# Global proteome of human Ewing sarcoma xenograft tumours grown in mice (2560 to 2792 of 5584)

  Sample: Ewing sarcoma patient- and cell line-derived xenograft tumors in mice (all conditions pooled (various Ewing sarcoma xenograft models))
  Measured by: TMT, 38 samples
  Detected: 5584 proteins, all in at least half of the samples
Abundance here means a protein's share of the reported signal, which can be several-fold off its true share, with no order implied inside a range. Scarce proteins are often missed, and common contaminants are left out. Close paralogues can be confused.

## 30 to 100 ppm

| Gene | Description |
| --- | --- |
| AAMP | Angio-associated migratory cell protein |
| AAR2 | Protein AAR2 homolog |
| ABCC1 | Multidrug resistance-associated protein 1 |
| ABI1 | Abl interactor 1 |
| ACTR10 | Actin-related protein 10 |
| ADGRE5 | Adhesion G protein-coupled receptor E5 |
| ADISSP | Adipose-secreted signaling protein |
| ADPRS | ADP-ribosylhydrolase ARH3 |
| AKAP12 | A-kinase anchor protein 12 |
| AKR1C3 | Aldo-keto reductase family 1 member C3 |
| ALG5 | Dolichyl-phosphate beta-glucosyltransferase |
| ANO6 | Anoctamin-6 |
| ANXA3 | Annexin A3 |
| ARL6IP5 | PRA1 family protein 3 |
| ARMC1 | Armadillo repeat-containing protein 1 |
| ASMTL | Probable bifunctional dTTP/UTP pyrophosphatase/methyltransferase protein |
| ATP5F1D | ATP synthase F(1) complex subunit delta, mitochondrial |
| ATP5MK | ATP synthase F(0) complex subunit k, mitochondrial |
| BACC1 | BPTF-associated chromatin complex component 1 |
| BCAT2 | Branched-chain-amino-acid aminotransferase, mitochondrial |
| BCS1L | Mitochondrial chaperone BCS1 |
| C4A | Complement C4-A |
| CA2 | Carbonic anhydrase 2 |
| CARS2 | Probable cysteine--tRNA ligase, mitochondrial |
| CASK | Peripheral plasma membrane protein CASK |
| CCDC86 | Coiled-coil domain-containing protein 86 |
| CDC23 | Cell division cycle protein 23 homolog |
| CEP131 | Centrosomal protein of 131 kDa |
| CHAF1A | Chromatin assembly factor 1 subunit A |
| CHCHD2 | Coiled-coil-helix-coiled-coil-helix domain-containing protein 2 |
| CHD8 | Chromodomain-helicase-DNA-binding protein 8 |
| CHID1 | Chitinase domain-containing protein 1 |
| CHLSN | Protein cholesin |
| CHMP1B | Charged multivesicular body protein 1b |
| CLPTM1 | Putative lipid scramblase CLPTM1 |
| COA3 | Cytochrome c oxidase assembly factor 3 homolog, mitochondrial |
| COG2 | Conserved oligomeric Golgi complex subunit 2 |
| COG3 | Conserved oligomeric Golgi complex subunit 3 |
| COL14A1 | Collagen alpha-1(XIV) chain |
| COPS7A | COP9 signalosome complex subunit 7a |
| COX6C | Cytochrome c oxidase subunit 6C |
| CRELD2 | Protein disulfide isomerase CRELD2 |
| CRIP1 | Cysteine-rich protein 1 |
| CRYZL1 | Quinone oxidoreductase-like protein 1 |
| CSNK1E | Casein kinase I isoform epsilon |
| CUTA | Protein CutA |
| CYB5B | Cytochrome b5 type B |
| CYB5R1 | NADH-cytochrome b5 reductase 1 |
| DDX41 | Probable ATP-dependent RNA helicase DDX41 |
| DDX50 | ATP-dependent RNA helicase DDX50 |
| DHX40 | Probable ATP-dependent RNA helicase DHX40 |
| DIS3L2 | DIS3-like exonuclease 2 |
| DLG1 | Disks large homolog 1 |
| DNAJB4 | DnaJ homolog subfamily B member 4 |
| DNAJC12 | DnaJ homolog subfamily C member 12 |
| DNAJC3 | DnaJ homolog subfamily C member 3 |
| DNM1 | Dynamin-1 |
| DPF2 | Zinc finger protein ubi-d4 |
| DR1 | Protein Dr1 |
| DSP | Desmoplakin |
| DUS3L | tRNA-dihydrouridine(47) synthase [NAD(P)(+)]-like |
| DYNC2H1 | Cytoplasmic dynein 2 heavy chain 1 |
| EFNB1 | Ephrin-B1 |
| EIF2B5 | Translation initiation factor eIF2B subunit epsilon |
| EMC3 | ER membrane protein complex subunit 3 |
| EMC7 | Endoplasmic reticulum membrane protein complex subunit 7 |
| EPM2AIP1 | EPM2A-interacting protein 1 |
| ERGIC1 | Endoplasmic reticulum-Golgi intermediate compartment protein 1 |
| EXD2 | Exonuclease 3'-5' domain-containing protein 2 |
| EXOC6B | Exocyst complex component 6B |
| EXOSC1 | Exosome complex component CSL4 |
| F13A1 | Coagulation factor XIII A chain |
| FAM136A | Protein FAM136A |
| FHL3 | Four and a half LIM domains protein 3 |
| FNBP1 | Formin-binding protein 1 |
| FNDC3A | Fibronectin type-III domain-containing protein 3A |
| FRG1 | Protein FRG1 |
| GCC2 | GRIP and coiled-coil domain-containing protein 2 |
| GCDH | Glutaryl-CoA dehydrogenase, mitochondrial |
| GCFC2 | Intron Large complex component GCFC2 |
| GCLC | Glutamate--cysteine ligase catalytic subunit |
| GDAP1 | Ganglioside-induced differentiation-associated protein 1 |
| GGA2 | ADP-ribosylation factor-binding protein GGA2 |
| GLB1 | Beta-galactosidase |
| GLMN | Glomulin |
| GMFB | Glia maturation factor beta |
| GMPPB | Mannose-1-phosphate guanylyltransferase catalytic subunit beta |
| GMPR2 | GMP reductase 2 |
| GNG5 | Guanine nucleotide-binding protein G(I)/G(S)/G(O) subunit gamma-5 |
| GNPDA2 | Glucosamine-6-phosphate deaminase 2 |
| GNPNAT1 | Glucosamine 6-phosphate N-acetyltransferase |
| GORASP2 | Golgi reassembly-stacking protein 2 |
| GPKOW | G-patch domain and KOW motifs-containing protein |
| GPSM1 | G-protein-signaling modulator 1 |
| GRK2 | Beta-adrenergic receptor kinase 1 |
| GSDMD | Gasdermin-D |
| GTF2B | Transcription initiation factor IIB |
| HAGH | Hydroxyacylglutathione hydrolase, mitochondrial |
| HERC2 | E3 ubiquitin-protein ligase HERC2 |
| HIP1 | Huntingtin-interacting protein 1 |
| HLA-C | HLA class I histocompatibility antigen, C alpha chain |
| HOOK1 | Protein Hook homolog 1 |
| IDH3G | Isocitrate dehydrogenase [NAD] subunit gamma, mitochondrial |
| IMP3 | U3 small nucleolar ribonucleoprotein protein IMP3 |
| IMPDH1 | Inosine-5'-monophosphate dehydrogenase 1 |
| IRF2BP1 | Interferon regulatory factor 2-binding protein 1 |
| JUP | Junction plakoglobin |
| KCTD12 | BTB/POZ domain-containing protein KCTD12 |
| KIF2C | Kinesin-like protein KIF2C |
| KLC4 | Kinesin light chain 4 |
| KPNA1 | Importin subunit alpha-5 |
| KYAT3 | Kynurenine--oxoglutarate transaminase 3 |
| LARP4B | La-related protein 4B |
| LEMD2 | LEM domain-containing protein 2 |
| LSM12 | Protein LSM12 |
| LSM14B | Protein LSM14 homolog B |
| MACROD1 | ADP-ribose glycohydrolase MACROD1 |
| MAD1L1 | Mitotic spindle assembly checkpoint protein MAD1 |
| MAVS | Mitochondrial antiviral-signaling protein |
| MED1 | Mediator of RNA polymerase II transcription subunit 1 |
| MED8 | Mediator of RNA polymerase II transcription subunit 8 |
| MEPCE | 7SK snRNA methylphosphate capping enzyme |
| MESD | LRP chaperone MESD |
| MIA2 | Melanoma inhibitory activity protein 2 |
| MOB1B | MOB kinase activator 1B |
| MPDU1 | Mannose-P-dolichol utilization defect 1 protein |
| MRPL50 | Large ribosomal subunit protein mL50 |
| MRPL58 | Large ribosomal subunit protein mL62 |
| MRPS10 | Small ribosomal subunit protein uS10m |
| MRPS15 | Small ribosomal subunit protein uS15m |
| MRPS2 | Small ribosomal subunit protein uS2m |
| MRPS23 | Small ribosomal subunit protein mS23 |
| MRRF | Ribosome-recycling factor, mitochondrial |
| MYCBP2 | E3 ubiquitin-protein ligase MYCBP2 |
| NAA35 | N-alpha-acetyltransferase 35, NatC auxiliary subunit |
| NARS2 | Asparaginyl-tRNA synthetase |
| NCAPG2 | Condensin-2 complex subunit G2 |
| NCBP3 | Nuclear cap-binding protein subunit 3 |
| NCDN | Neurochondrin |
| NDRG1 | Protein NDRG1 |
| NDUFA2 | NADH dehydrogenase [ubiquinone] 1 alpha subcomplex subunit 2 |
| NDUFAF4 | NADH dehydrogenase [ubiquinone] 1 alpha subcomplex assembly factor 4 |
| NDUFB7 | NADH dehydrogenase [ubiquinone] 1 beta subcomplex subunit 7 |
| NEDD8 | Ubiquitin-like protein NEDD8 |
| NLE1 | Notchless protein homolog 1 |
| NOC4L | Nucleolar complex protein 4 homolog |
| NPTN | Neuroplastin |
| NR2F2 | COUP transcription factor 2 |
| NUDT1 | Oxidized purine nucleoside triphosphate hydrolase |
| NUP210 | Nuclear pore membrane glycoprotein 210 |
| NUP43 | Nucleoporin Nup43 |
| OAT | Ornithine aminotransferase, mitochondrial |
| OGFOD1 | Prolyl 3-hydroxylase OGFOD1 |
| ORC4 | Origin recognition complex subunit 4 |
| OSGEP | tRNA N6-adenosine threonylcarbamoyltransferase |
| PALS1 | Protein PALS1 |
| PANK4 | 4'-phosphopantetheine phosphatase |
| PARVA | Alpha-parvin |
| PAXX | Protein PAXX |
| PCID2 | PCI domain-containing protein 2 |
| PHF3 | PHD finger protein 3 |
| PI4KA | Phosphatidylinositol 4-kinase alpha |
| PMF1 | Polyamine-modulated factor 1 |
| PMM2 | Phosphomannomutase 2 |
| PNMA2 | Paraneoplastic antigen Ma2 |
| POLR3B | DNA-directed RNA polymerase III subunit RPC2 |
| POLR3C | DNA-directed RNA polymerase III subunit RPC3 |
| POU3F2 | POU domain, class 3, transcription factor 2 |
| PPP1CC | Serine/threonine-protein phosphatase PP1-gamma catalytic subunit |
| PQBP1 | Polyglutamine-binding protein 1 |
| PRAF2 | PRA1 family protein 2 |
| PRKAA1 | 5'-AMP-activated protein kinase catalytic subunit alpha-1 |
| PYGM | Glycogen phosphorylase, muscle form |
| QPRT | Nicotinate-nucleotide pyrophosphorylase [carboxylating] |
| QSOX2 | Sulfhydryl oxidase 2 |
| RANBP9 | Ran-binding protein 9 |
| REEP5 | Receptor expression-enhancing protein 5 |
| RGS10 | Regulator of G-protein signaling 10 |
| RIOK2 | Serine/threonine-protein kinase RIO2 |
| RNASEH2C | Ribonuclease H2 subunit C |
| RPP30 | Ribonuclease P protein subunit p30 |
| RRAGC | Ras-related GTP-binding protein C |
| RRM2B | Ribonucleoside-diphosphate reductase subunit M2 B |
| S100A4 | Protein S100-A4 |
| SARM1 | NAD(+) hydrolase SARM1 |
| SBNO1 | Protein strawberry notch homolog 1 |
| SCO1 | Protein SCO1 homolog, mitochondrial |
| SCYL1 | N-terminal kinase-like protein |
| SEH1L | Nucleoporin SEH1 |
| SELENOH | Selenoprotein H |
| SEPTIN5 | Septin-5 |
| SEPTIN6 | Septin-6 |
| SERPINF1 | Pigment epithelium-derived factor |
| SIGMAR1 | Sigma non-opioid intracellular receptor 1 |
| SLC16A1 | Monocarboxylate transporter 1 |
| SLC1A4 | Neutral amino acid transporter A |
| SNRNP27 | U4/U6.U5 small nuclear ribonucleoprotein 27 kDa protein |
| SNX4 | Sorting nexin-4 |
| SNX9 | Sorting nexin-9 |
| SPG21 | Maspardin |
| SPG7 | Mitochondrial inner membrane m-AAA protease component paraplegin |
| SRC | Proto-oncogene tyrosine-protein kinase Src |
| STAG1 | Cohesin subunit SA-1 |
| STAT2 | Signal transducer and activator of transcription 2 |
| STK4 | Serine/threonine-protein kinase 4 |
| TELO2 | Telomere length regulation protein TEL2 homolog |
| TERF2IP | Telomeric repeat-binding factor 2-interacting protein 1 |
| TGFBI | Transforming growth factor-beta-induced protein ig-h3 |
| THNSL1 | Threonine synthase-like 1 |
| THOC3 | THO complex subunit 3 |
| THUMPD3 | tRNA (guanine(6)-N(2))-methyltransferase THUMP3 |
| TIMM13 | Mitochondrial import inner membrane translocase subunit Tim13 |
| TK1 | Thymidine kinase, cytosolic |
| TMA16 | Translation machinery-associated protein 16 |
| TMEM209 | Transmembrane protein 209 |
| TMT1A | Thiol S-methyltransferase TMT1A |
| TNNC2 | Troponin C, skeletal muscle |
| TOMM22 | Mitochondrial import receptor subunit TOM22 homolog |
| TOX4 | TOX high mobility group box family member 4 |
| TPX2 | Targeting protein for Xklp2 |
| TTI1 | TELO2-interacting protein 1 homolog |
| TUBGCP3 | Gamma-tubulin complex component 3 |
| TXLNG | Gamma-taxilin |
| TXNL4A | Thioredoxin-like protein 4A |
| UBE2D3 | Ubiquitin-conjugating enzyme E2 D3 |
| UBE2V2 | Ubiquitin-conjugating enzyme E2 variant 2 |
| UBXN4 | UBX domain-containing protein 4 |
| USP13 | Ubiquitin carboxyl-terminal hydrolase 13 |
| VPS35L | VPS35 endosomal protein-sorting factor-like |
| VPS39 | Vam6/Vps39-like protein |
| VWA5A | von Willebrand factor A domain-containing protein 5A |
| VWA8 | von Willebrand factor A domain-containing protein 8 |
| ZCCHC3 | Zinc finger CCHC domain-containing protein 3 |